Coatomer subunit epsilon (NCU01002) in Neurospora crassa

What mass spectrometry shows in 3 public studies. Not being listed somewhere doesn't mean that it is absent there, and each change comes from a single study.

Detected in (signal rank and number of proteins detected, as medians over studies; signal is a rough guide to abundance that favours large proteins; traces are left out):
- conidia | rank 920 of 3600 (1 study)
- cultured cells | rank 1000 of 3200 (2 studies, 970 to 1100)
- mycelium | rank 1200 of 3600 (1 study)